## TGGT1_290340 – HEAT repeat-containing protein, Toxoplasma gondii

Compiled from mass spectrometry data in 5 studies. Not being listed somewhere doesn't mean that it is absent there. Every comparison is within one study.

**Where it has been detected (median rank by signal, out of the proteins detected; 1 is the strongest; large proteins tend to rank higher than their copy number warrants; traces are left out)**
tachyzoites | no. 1400 of 4400 (3 studies, 1300 to 2100)
cultured cells | no. 1200 of 2600 (1 study)

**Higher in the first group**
Toxoplasma gondii tachyzoites (RH dKU80 background) complemented with TgPRO, grown in human fibroblasts and isolated; 1% oxygen vs 21% oxygen, in parasites with wild-type TgPRO: 1.3× (n=3)